Spag4 (Sperm-associated antigen 4 protein) in Mus musculus

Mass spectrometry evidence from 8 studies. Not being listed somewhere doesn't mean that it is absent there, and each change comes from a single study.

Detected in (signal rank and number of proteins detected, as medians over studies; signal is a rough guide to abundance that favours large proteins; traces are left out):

* round spermatids — rank 2100 of 6100 (2 studies, 1900 to 2300)
* testis — rank 2400 of 5200 (5 studies, 1600 to 2700)

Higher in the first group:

* sorted male germ cells from mouse testis | round spermatids vs late diplotene spermatocytes | quantified only in Round spermatids (n=3)
* sorted male germ cells from mouse testis | zygotene vs leptotene spermatocytes | 3× (n=3)

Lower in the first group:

* testes of adult mice | Mov10l1 conditional knockout vs littermate control | 28× (n=5)
* testis of six-week-old male C57 mice | NHWD870 (4 mg/kg, 3 weeks) vs untreated | 1.4× (n=3)